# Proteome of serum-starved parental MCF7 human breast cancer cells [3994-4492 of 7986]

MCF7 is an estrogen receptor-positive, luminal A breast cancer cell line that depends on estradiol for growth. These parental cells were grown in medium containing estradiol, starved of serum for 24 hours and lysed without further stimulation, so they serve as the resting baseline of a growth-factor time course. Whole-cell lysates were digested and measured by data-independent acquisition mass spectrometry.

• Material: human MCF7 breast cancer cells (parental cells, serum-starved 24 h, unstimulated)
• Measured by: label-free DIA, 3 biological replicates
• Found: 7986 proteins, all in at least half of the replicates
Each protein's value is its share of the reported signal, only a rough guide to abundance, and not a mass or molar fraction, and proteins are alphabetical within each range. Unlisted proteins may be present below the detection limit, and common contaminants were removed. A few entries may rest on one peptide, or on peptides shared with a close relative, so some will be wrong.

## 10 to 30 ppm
Gene	Description
ABCB10	ATP-binding cassette sub-family B member 10, mitochondrial
ACBD6	Acyl-CoA-binding domain-containing protein 6
ACP6	Lysophosphatidic acid phosphatase type 6
ACTL6B	Actin-like protein 6B
ACTR3B	Actin-related protein 3B
ACTR6	Actin-related protein 6
ADD1	Alpha-adducin
AFG2B	ATPase family gene 2 protein homolog B
AK4	Adenylate kinase 4, mitochondrial
AKAP11	A-kinase anchor protein 11
AKAP8	A-kinase anchor protein 8
AKAP9	A-kinase anchor protein 9
ALG11	GDP-Man:Man(3)GlcNAc(2)-PP-Dol alpha-1,2-mannosyltransferase
ALG6	Dolichyl pyrophosphate Man9GlcNAc2 alpha-1,3-glucosyltransferase
ALG8	Dolichyl pyrophosphate Glc1Man9GlcNAc2 alpha-1,3-glucosyltransferase
ALG9	Alpha-1,2-mannosyltransferase ALG9
ALKBH2	DNA oxidative demethylase ALKBH2
AMOTL1	Angiomotin-like protein 1
ANKRD17	Ankyrin repeat domain-containing protein 17
ANO10	Anoctamin-10
ANXA11	Annexin A11
AP1S2	AP-1 complex subunit sigma-2
APP	Amyloid-beta precursor protein
ARFGEF2	Brefeldin A-inhibited guanine nucleotide-exchange protein 2
ARHGAP8	Rho GTPase-activating protein 8
ARID2	AT-rich interactive domain-containing protein 2
ARIH2	E3 ubiquitin-protein ligase ARIH2
ARMC6	Armadillo repeat-containing protein 6
ARNT	Aryl hydrocarbon receptor nuclear translocator
ASPH	Aspartyl/asparaginyl beta-hydroxylase
ATF7IP	Activating transcription factor 7-interacting protein 1
ATG12	Ubiquitin-like protein ATG12
ATG5	Autophagy protein 5
ATM	Serine-protein kinase ATM
ATP2B4	Plasma membrane calcium-transporting ATPase 4
ATP6V0A2	V-type proton ATPase 116 kDa subunit a 2
ATP6V0A4	V-type proton ATPase 116 kDa subunit a 4
ATP6V0C	V-type proton ATPase 16 kDa proteolipid subunit c
ATP9A	Probable phospholipid-transporting ATPase IIA
ATPAF2	ATP synthase mitochondrial F1 complex assembly factor 2
ATXN2	Ataxin-2
AUH	Methylglutaconyl-CoA hydratase, mitochondrial
AURKA	Aurora kinase A
BAD	Bcl2-associated agonist of cell death
BAG2	BAG family molecular chaperone regulator 2
BASP1	Brain acid soluble protein 1
BCL2L1	Bcl-2-like protein 1
BICD2	Protein bicaudal D homolog 2
BLOC1S4	Biogenesis of lysosome-related organelles complex 1 subunit 4
BLOC1S5	Biogenesis of lysosome-related organelles complex 1 subunit 5
BOC	Brother of CDO
BORCS7	BLOC-1-related complex subunit 7
BRD1	Bromodomain-containing protein 1
C17orf75	Protein Njmu-R1
C1orf198	Uncharacterized protein C1orf198
C2orf76	UPF0538 protein C2orf76
CACUL1	CDK2-associated and cullin domain-containing protein 1
CALCOCO2	Calcium-binding and coiled-coil domain-containing protein 2
CAMK2D	Calcium/calmodulin-dependent protein kinase type II subunit delta
CAMSAP2	Calmodulin-regulated spectrin-associated protein 2
CAPN2	Calpain-2 catalytic subunit
CARS2	Probable cysteine--tRNA ligase, mitochondrial
CASKIN2	Caskin-2
CC2D1B	Coiled-coil and C2 domain-containing protein 1B
CCDC9	Coiled-coil domain-containing protein 9
CCNB1	G2/mitotic-specific cyclin-B1
CDC42BPG	Serine/threonine-protein kinase MRCK gamma
CDCA8	Borealin
CDYL	Chromodomain Y-like protein
CDYL2	Chromodomain Y-like protein 2
CENPX	Centromere protein X
CEP41	Centrosomal protein of 41 kDa
CHAF1B	Chromatin assembly factor 1 subunit B
CHCHD6	MICOS complex subunit MIC25
CHD2	Chromodomain-helicase-DNA-binding protein 2
CHP1	Calcineurin B homologous protein 1
CHTF18	Chromosome transmission fidelity protein 18 homolog
CHURC1	Protein Churchill
CIAO3	Cytosolic iron-sulfur assembly component 3
CIC	Protein capicua homolog
CLGN	Calmegin
CLIP1	CAP-Gly domain-containing linker protein 1
CLK3	Dual specificity protein kinase CLK3
CNOT4	CCR4-NOT transcription complex subunit 4
COMMD7	COMM domain-containing protein 7
COX15	Heme A synthase COX15
CPD	Carboxypeptidase D
CREB1	Cyclic AMP-responsive element-binding protein 1
CROCC	Rootletin
CRTC2	CREB-regulated transcription coactivator 2
CTH	Cystathionine gamma-lyase
CTSC	Dipeptidyl peptidase 1
CUSTOS	Protein CUSTOS
CYB561	Transmembrane ascorbate-dependent reductase CYB561
CYBA	Cytochrome b-245 light chain
CYP20A1	Cytochrome P450 20A1
D2HGDH	D-2-hydroxyglutarate dehydrogenase, mitochondrial
DAXX	Death domain-associated protein 6
DDHD1	Phospholipase DDHD1
DDI1	Protein DDI1 homolog 1
DDX10	Probable ATP-dependent RNA helicase DDX10
DDX28	Probable ATP-dependent RNA helicase DDX28
DDX51	ATP-dependent RNA helicase DDX51
DDX55	ATP-dependent RNA helicase DDX55
DDX59	Probable ATP-dependent RNA helicase DDX59
DERL2	Derlin-2
DIAPH2	Protein diaphanous homolog 2
DIP2B	Disco-interacting protein 2 homolog B
DMAC2	Distal membrane-arm assembly complex protein 2
DNAJC5	DnaJ homolog subfamily C member 5
DOCK8	Dedicator of cytokinesis protein 8
DPAGT1	UDP-N-acetylglucosamine--dolichyl-phosphate N-acetylglucosaminephosphotransferase
DYM	Dymeclin
ECD	Protein ecdysoneless homolog
EEIG2	EEIG family member 2
EIF2AK4	eIF-2-alpha kinase GCN2
EIF4G3	Eukaryotic translation initiation factor 4 gamma 3
ELF1	ETS-related transcription factor Elf-1
ELP4	Elongator complex protein 4
EMSY	BRCA2-interacting transcriptional repressor EMSY
ENDOD1	Endonuclease domain-containing 1 protein
ENDOG	Endonuclease G, mitochondrial
EPB41	Protein 4.1
EPB41L2	Band 4.1-like protein 2
EPHB3	Ephrin type-B receptor 3
ERCC6L	DNA excision repair protein ERCC-6-like
ERI1	3'-5' exoribonuclease 1
ESPN	Espin
ETFDH	Electron transfer flavoprotein-ubiquinone oxidoreductase, mitochondrial
EVPL	Envoplakin
EXOC5	Exocyst complex component 5
EXOC6	Exocyst complex component 6
FAAH	Fatty-acid amide hydrolase 1
FAM177A1	Protein FAM177A1
FAM210A	Protein FAM210A
FAM8A1	Protein FAM8A1
FANCD2	Fanconi anemia group D2 protein
FBXO4	F-box only protein 4
FBXO7	F-box only protein 7
FCSK	L-fucose kinase
FERMT2	Fermitin family homolog 2
FHIP2A	FHF complex subunit HOOK interacting protein 2A
FNBP1	Formin-binding protein 1
FPGT	Fucose-1-phosphate guanylyltransferase
FTSJ1	tRNA (cytidine(32)/guanosine(34)-2'-O)-methyltransferase
FUCA1	Tissue alpha-L-fucosidase
G6PC3	Glucose-6-phosphatase 3
GAMT	Guanidinoacetate N-methyltransferase
GATC	Glutamyl-tRNA(Gln) amidotransferase subunit C, mitochondrial
GBP2	Guanylate-binding protein 2
GCFC2	Intron Large complex component GCFC2
GFRA1	GDNF family receptor alpha-1
GGA1	ADP-ribosylation factor-binding protein GGA1
GGA2	ADP-ribosylation factor-binding protein GGA2
GINS1	DNA replication complex GINS protein PSF1
GIT2	ARF GTPase-activating protein GIT2
GLMN	Glomulin
GMEB2	Glucocorticoid modulatory element-binding protein 2
GNAI1	Guanine nucleotide-binding protein G(i) subunit alpha-1
GOLGA3	Golgin subfamily A member 3
GON7	EKC/KEOPS complex subunit GON7
GPATCH8	G patch domain-containing protein 8
GPC6	Glypican-6
GPR108	Protein GPR108
GTF2A2	Transcription initiation factor IIA subunit 2
GTF2H4	General transcription factor IIH subunit 4
GTPBP1	GTP-binding protein 1
GYS1	Glycogen [starch] synthase, muscle
HACL1	2-hydroxyacyl-CoA lyase 1
HAUS4	HAUS augmin-like complex subunit 4
HDAC3	Histone deacetylase 3
HEATR3	HEAT repeat-containing protein 3
HIGD1A	HIG1 domain family member 1A, mitochondrial
HINT3	Adenosine 5'-monophosphoramidase HINT3
HIP1	Huntingtin-interacting protein 1
HLA-A	HLA class I histocompatibility antigen, A alpha chain
HPF1	Histone PARylation factor 1
HSF1	Heat shock factor protein 1
HSP90AA5P	Putative heat shock protein HSP 90-alpha A5
HUS1	Checkpoint protein HUS1
IKBKG	NF-kappa-B essential modulator
IMUP	Immortalization up-regulated protein
INTS15	Integrator complex subunit 15
IPO8	Importin-8
IQGAP3	Ras GTPase-activating-like protein IQGAP3
IRF9	Interferon regulatory factor 9
KAT2A	Histone acetyltransferase KAT2A
KCT2	Keratinocyte-associated transmembrane protein 2
KCTD12	BTB/POZ domain-containing protein KCTD12
KCTD15	BTB/POZ domain-containing protein KCTD15
KDM5B	Lysine-specific demethylase 5B
KEAP1	Kelch-like ECH-associated protein 1
KHK	Ketohexokinase
KIF1C	Kinesin-like protein KIF1C
KIF3A	Kinesin-like protein KIF3A
KIN	DNA/RNA-binding protein KIN17
KLC3	Kinesin light chain 3
KNSTRN	Small kinetochore-associated protein
KNTC1	Kinetochore-associated protein 1
LAMB1	Laminin subunit beta-1
LGALSL	Galectin-related protein
LMF2	Lipase maturation factor 2
LRRC41	Leucine-rich repeat-containing protein 41
LXN	Latexin
LYSMD1	LysM and putative peptidoglycan-binding domain-containing protein 1
MAN1A1	Mannosyl-oligosaccharide 1,2-alpha-mannosidase IA
MAN2B1	Lysosomal alpha-mannosidase
MAP2K4	Dual specificity mitogen-activated protein kinase kinase 4
MAP4K5	Mitogen-activated protein kinase kinase kinase kinase 5
MARK3	MAP/microtubule affinity-regulating kinase 3
MAT1A	S-adenosylmethionine synthase isoform type-1
MAX	Protein max
MBD1	Methyl-CpG-binding domain protein 1
MCEE	Methylmalonyl-CoA epimerase, mitochondrial
MDP1	Magnesium-dependent phosphatase 1
MED18	Mediator of RNA polymerase II transcription subunit 18
MED24	Mediator of RNA polymerase II transcription subunit 24
MED4	Mediator of RNA polymerase II transcription subunit 4
MED6	Mediator of RNA polymerase II transcription subunit 6
MED8	Mediator of RNA polymerase II transcription subunit 8
METTL5	rRNA N(6)-adenosine-methyltransferase METTL5
MFN1	Mitofusin-1
MFN2	Mitofusin-2
MGAT2	Alpha-1,6-mannosyl-glycoprotein 2-beta-N-acetylglucosaminyltransferase
MGP	Matrix Gla protein
MICOS13	MICOS complex subunit MIC13
MINDY3	Ubiquitin carboxyl-terminal hydrolase MINDY-3
MKRN2	E3 ubiquitin-protein ligase makorin-2
MMACHC	Cyanocobalamin reductase / alkylcobalamin dealkylase
MPHOSPH10	U3 small nucleolar ribonucleoprotein protein MPP10
MROH1	Maestro heat-like repeat-containing protein family member 1
MSMO1	Methylsterol monooxygenase 1
MT-ND2	NADH-ubiquinone oxidoreductase chain 2
MT-ND5	NADH-ubiquinone oxidoreductase chain 5
MTG1	Mitochondrial ribosome-associated GTPase 1
MTIF2	Translation initiation factor IF-2, mitochondrial
MTMR6	Phosphatidylinositol-3,5-bisphosphate 3-phosphatase MTMR6
MYO19	Unconventional myosin-XIX
MYORG	Myogenesis-regulating glycosidase
MZT1	Mitotic-spindle organizing protein 1
NAA20	N-alpha-acetyltransferase 20
NAAA	N-acylethanolamine-hydrolyzing acid amidase
NABP2	SOSS complex subunit B1
NAF1	H/ACA ribonucleoprotein complex non-core subunit NAF1
NBAS	NBAS subunit of NRZ tethering complex
NBEAL2	Neurobeachin-like protein 2
NCBP2AS2	Protein NCBP2AS2
NCOR2	Nuclear receptor corepressor 2
NCS1	Neuronal calcium sensor 1
NDRG1	Protein NDRG1
NDUFAF1	Complex I intermediate-associated protein 30, mitochondrial
NECTIN1	Nectin-1
NEK7	Serine/threonine-protein kinase Nek7
NFKBIA	NF-kappa-B inhibitor alpha
NFXL1	NF-X1-type zinc finger protein NFXL1
NFYA	Nuclear transcription factor Y subunit alpha
NHSL3	NHS-like protein 3
NKAP	NF-kappa-B-activating protein
NOM1	Nucleolar MIF4G domain-containing protein 1
NOPCHAP1	NOP protein chaperone 1
NPC1	NPC intracellular cholesterol transporter 1
NPY1R	Neuropeptide Y receptor type 1
NRDE2	Nuclear exosome regulator NRDE2
NSMCE1	Non-structural maintenance of chromosomes element 1 homolog
NSMCE2	E3 SUMO-protein ligase NSE2
NT5C3A	Cytosolic 5'-nucleotidase 3A
NT5C3B	7-methylguanosine phosphate-specific 5'-nucleotidase
NUBPL	Iron-sulfur cluster transfer protein NUBPL
NUDT6	Nucleoside diphosphate-linked moiety X motif 6
NUP42	Nucleoporin NUP42
NVL	Nuclear valosin-containing protein-like
OCIAD2	OCIA domain-containing protein 2
OR4K3	Olfactory receptor 4K3
ORC3	Origin recognition complex subunit 3
P3H1	Prolyl 3-hydroxylase 1
P4HTM	Transmembrane prolyl 4-hydroxylase
PANK3	Pantothenate kinase 3
PAPOLG	Poly(A) polymerase gamma
PARG	Poly(ADP-ribose) glycohydrolase
PARL	Presenilin-associated rhomboid-like protein, mitochondrial
PDCD2	Programmed cell death protein 2
PDLIM3	PDZ and LIM domain protein 3
PEX3	Peroxisomal biogenesis factor 3
PHAF1	Phagosome assembly factor 1
PHIP	PH-interacting protein
PHKB	Phosphorylase b kinase regulatory subunit beta
PIGU	GPI-anchor transamidase component PIGU
PIK3C2B	Phosphatidylinositol 4-phosphate 3-kinase C2 domain-containing subunit beta
PIK3C3	Phosphatidylinositol 3-kinase catalytic subunit type 3
PIK3R2	Phosphatidylinositol 3-kinase regulatory subunit beta
PLOD1	Procollagen-lysine,2-oxoglutarate 5-dioxygenase 1
PLSCR1	Phospholipid scramblase 1
POF1B	Protein POF1B
POGLUT1	Protein O-glucosyltransferase 1
POLE	DNA polymerase epsilon catalytic subunit A
POLR3B	DNA-directed RNA polymerase III subunit RPC2
POM121C	Nuclear envelope pore membrane protein POM 121C
POU2F1	POU domain, class 2, transcription factor 1
PPDPF	Pancreatic progenitor cell differentiation and proliferation factor
PPHLN1	Periphilin-1
PPIL2	RING-type E3 ubiquitin-protein ligase PPIL2
PPL	Periplakin
PPM1D	Protein phosphatase 1D
PPM1F	Protein phosphatase 1F
PPM1H	Protein phosphatase 1H
PPP1R2	Protein phosphatase inhibitor 2
PPP1R3D	Protein phosphatase 1 regulatory subunit 3D
PPP4R3B	Serine/threonine-protein phosphatase 4 regulatory subunit 3B
PRC1	Protein regulator of cytokinesis 1
PRCP	Lysosomal Pro-X carboxypeptidase
PREPL	Prolyl endopeptidase-like
PRKAB1	5'-AMP-activated protein kinase subunit beta-1
PRRC2B	Protein PRRC2B
PSMG4	Proteasome assembly chaperone 4
PTEN	Phosphatidylinositol 3,4,5-trisphosphate 3-phosphatase and dual-specificity protein phosphatase PTEN
PTPRK	Receptor-type tyrosine-protein phosphatase kappa
PWP2	Periodic tryptophan protein 2 homolog
PXMP4	Peroxisomal membrane protein 4
PXN	Paxillin
PYGO2	Pygopus homolog 2
PYURF	Protein preY, mitochondrial
QKI	KH domain-containing RNA-binding protein QKI
RAB11FIP1	Rab11 family-interacting protein 1
RAB27B	Ras-related protein Rab-27B
RAB9A	Ras-related protein Rab-9A
RABEP1	Rab GTPase-binding effector protein 1
RABGGTB	Geranylgeranyl transferase type-2 subunit beta
RAC3	Ras-related C3 botulinum toxin substrate 3
RAD1	Cell cycle checkpoint protein RAD1
RAD51C	DNA repair protein RAD51 homolog 3
RALGAPB	Ral GTPase-activating protein subunit beta
RARS2	Probable arginine--tRNA ligase, mitochondrial
RASA1	Ras GTPase-activating protein 1
RBIS	Ribosomal biogenesis factor
RBM45	RNA-binding protein 45
RBM5	RNA-binding protein 5
RBMXL1	RNA binding motif protein, X-linked-like-1
RCC1L	RCC1-like G exchanging factor-like protein
RECQL5	ATP-dependent DNA helicase Q5
REEP4	Receptor expression-enhancing protein 4
REL	Proto-oncogene c-Rel
RHOF	Rho-related GTP-binding protein RhoF
RIOK2	Serine/threonine-protein kinase RIO2
RMC1	Regulator of MON1-CCZ1 complex
RMI2	RecQ-mediated genome instability protein 2
RNASEH1	Ribonuclease H1
RNASEH2B	Ribonuclease H2 subunit B
RNF168	E3 ubiquitin-protein ligase RNF168
RNF2	E3 ubiquitin-protein ligase RING2
RNF31	E3 ubiquitin-protein ligase RNF31
RPL26L1	Ribosomal protein uL24-like
RPL36A	Large ribosomal subunit protein eL42
RPP21	Ribonuclease P protein subunit p21
RPUSD2	Pseudouridylate synthase RPUSD2
RRP8	Ribosomal RNA-processing protein 8
RSRC1	Serine/Arginine-related protein 53
RTN4IP1	NAD(P)H oxidoreductase RTN4IP1, mitochondrial
RUSC1	AP-4 complex accessory subunit RUSC1
RXRA	Retinoic acid receptor RXR-alpha
SAP130	Histone deacetylase complex subunit SAP130
SAP30	Histone deacetylase complex subunit SAP30
SBNO1	Protein strawberry notch homolog 1
SCAF1	Splicing factor, arginine/serine-rich 19
SCFD2	Sec1 family domain-containing protein 2
SCLY	Selenocysteine lyase
SDE2	Splicing regulator SDE2
SERPINB9	Serpin B9
SETDB1	Histone-lysine N-methyltransferase SETDB1
SGPP1	Sphingosine-1-phosphate phosphatase 1
SH3BP1	SH3 domain-binding protein 1
SIGIRR	Single Ig IL-1-related receptor
SLC12A7	Solute carrier family 12 member 7
SLC12A9	Solute carrier family 12 member 9
SLC25A12	Electrogenic aspartate/glutamate antiporter SLC25A12, mitochondrial
SLC30A7	Zinc transporter 7
SLC38A2	Sodium-coupled neutral amino acid symporter 2
SLC39A14	Metal cation symporter ZIP14
SLC44A1	Choline transporter-like protein 1
SLU7	Pre-mRNA-splicing factor SLU7
SMAD3	Mothers against decapentaplegic homolog 3
SMARCA2	SWI/SNF-related matrix-associated actin-dependent regulator of chromatin subfamily A member 2
SMC1B	Structural maintenance of chromosomes protein 1B
SNF8	Vacuolar-sorting protein SNF8
SNIP1	Smad nuclear-interacting protein 1
SPAG5	Sperm-associated antigen 5
SPAST	Spastin
SPATS2	Spermatogenesis-associated serine-rich protein 2
SPATS2L	SPATS2-like protein
SPG7	Mitochondrial inner membrane m-AAA protease component paraplegin
SPHK1	Sphingosine kinase 1
SPNS1	Protein spinster homolog 1
SRCAP	Helicase SRCAP
SRFBP1	Serum response factor-binding protein 1
SSNA1	Microtubule nucleation factor SSNA1
SSTR2	Somatostatin receptor type 2
ST14	Suppressor of tumorigenicity 14 protein
STAT2	Signal transducer and activator of transcription 2
STAT5B	Signal transducer and activator of transcription 5B
STAU2	Double-stranded RNA-binding protein Staufen homolog 2
STEAP3	Metalloreductase STEAP3
STK3	Serine/threonine-protein kinase 3
STK38	Serine/threonine-protein kinase 38
STX3	Syntaxin-3
STX8	Syntaxin-8
SULT1A3/SULT1A4	Sulfotransferase 1A3
SUMF2	Inactive C-alpha-formylglycine-generating enzyme 2
SVIP	Small VCP/p97-interacting protein
SWAP70	Switch-associated protein 70
SYNE1	Nesprin-1
SYTL2	Synaptotagmin-like protein 2
TAB1	TGF-beta-activated kinase 1 and MAP3K7-binding protein 1
TACC2	Transforming acidic coiled-coil-containing protein 2
TAF2	Transcription initiation factor TFIID subunit 2
TAF6	Transcription initiation factor TFIID subunit 6
TAF9B	Transcription initiation factor TFIID subunit 9B
TAOK1	Serine/threonine-protein kinase TAO1
TARS3	Threonine--tRNA ligase 2, cytoplasmic
TASOR	Protein TASOR
TBK1	Serine/threonine-protein kinase TBK1
TBP	TATA-box-binding protein
TCIRG1	V-type proton ATPase 116 kDa subunit a 3
TERF2	Telomeric repeat-binding factor 2
TIMELESS	Protein timeless homolog
TIMM22	Mitochondrial import inner membrane translocase subunit Tim22
TIMM29	Mitochondrial import inner membrane translocase subunit Tim29
TLK2	Serine/threonine-protein kinase tousled-like 2
TM2D3	TM2 domain-containing protein 3
TMED8	Protein TMED8
TMEM115	Transmembrane protein 115
TMEM160	Transmembrane protein 160
TMEM165	Putative divalent cation/proton antiporter TMEM165
TMEM192	Transmembrane protein 192
TMEM201	Transmembrane protein 201
TMEM223	Transmembrane protein 223
TMEM245	Transmembrane protein 245
TMEM258	Dolichyl-diphosphooligosaccharide--protein glycosyltransferase subunit TMEM258
TMEM65	Transmembrane protein 65
TMEM9	Proton-transporting V-type ATPase complex assembly regulator TMEM9
TNIP1	TNFAIP3-interacting protein 1
TOB1	Protein Tob1
TOM1	Target of Myb1 membrane trafficking protein
TOM1L2	TOM1-like protein 2
TP53I11	Tumor protein p53-inducible protein 11
TPRG1L	Tumor protein p63-regulated gene 1-like protein
TPRN	Taperin
TRAPPC10	Trafficking protein particle complex subunit 10
TRIM3	Tripartite motif-containing protein 3
TRIP6	Thyroid receptor-interacting protein 6
TRMT2A	tRNA (uracil-5-)-methyltransferase homolog A
TRPM4	Transient receptor potential cation channel subfamily M member 4
TSC22D4	TSC22 domain family protein 4
TSEN15	tRNA-splicing endonuclease subunit Sen15
TSPAN6	Tetraspanin-6
TSPO	Translocator protein
TTC21A	Tetratricopeptide repeat protein 21A
TUBGCP3	Gamma-tubulin complex component 3
UBE2B	Ubiquitin-conjugating enzyme E2 B
UBR2	E3 ubiquitin-protein ligase UBR2
UBXN6	UBX domain-containing protein 6
UIMC1	BRCA1-A complex subunit RAP80
URB1	Nucleolar pre-ribosomal-associated protein 1
USF1	Upstream stimulatory factor 1
USF2	Upstream stimulatory factor 2
USP19	Ubiquitin carboxyl-terminal hydrolase 19
USP24	Ubiquitin carboxyl-terminal hydrolase 24
USP28	Ubiquitin carboxyl-terminal hydrolase 28
USP48	Ubiquitin carboxyl-terminal hydrolase 48
UXT	Protein UXT
VASN	Vasorin
VIRMA	Protein virilizer homolog
VMA21	Vacuolar ATPase assembly integral membrane protein VMA21
VMA22	Vacuolar ATPase assembly protein VMA22
VPS13C	Intermembrane lipid transfer protein VPS13C
VPS52	Vacuolar protein sorting-associated protein 52 homolog
VPS53	Vacuolar protein sorting-associated protein 53 homolog
VPS72	Vacuolar protein sorting-associated protein 72 homolog
WDR41	WD repeat-containing protein 41
WDR45	WD repeat domain phosphoinositide-interacting protein 4
WDR46	WD repeat-containing protein 46
WDR75	WD repeat-containing protein 75
WIZ	Protein Wiz
XRCC4	DNA repair protein XRCC4
XRN1	5'-3' exoribonuclease 1
YIPF1	Protein YIPF1
YIPF5	Protein YIPF5
YTHDF1	YTH domain-containing family protein 1
ZC3H18	Zinc finger CCCH domain-containing protein 18
ZC3H7A	Zinc finger CCCH domain-containing protein 7A
ZC3HAV1L	Zinc finger CCCH-type antiviral protein 1-like
ZCCHC4	rRNA N(6)-adenosine-methyltransferase ZCCHC4
ZDHHC17	Palmitoyltransferase ZDHHC17
ZFAND1	AN1-type zinc finger protein 1
ZGPAT	Zinc finger CCCH-type with G patch domain-containing protein
ZMYM4	Zinc finger MYM-type protein 4
ZNF217	Zinc finger protein 217
ZNF518A	Zinc finger protein 518A
ZNF598	E3 ubiquitin-protein ligase ZNF598
ZWILCH	Protein zwilch homolog
ZZEF1	Zinc finger ZZ-type and EF-hand domain-containing protein 1